== Arabidopsis thaliana FY (Flowering time control protein FY) ==

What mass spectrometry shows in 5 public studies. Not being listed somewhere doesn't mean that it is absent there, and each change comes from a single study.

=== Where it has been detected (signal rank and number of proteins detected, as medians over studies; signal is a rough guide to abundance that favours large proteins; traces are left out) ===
  root [#3100 of 7600 (3 studies, 3000 to 3600)]
  cell suspension culture [#2900 of 4800 (1 study)]

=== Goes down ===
  Arabidopsis thaliana plants | carbon starvation vs control with carbon, in atg7 knockout | 3.1-fold (n=4)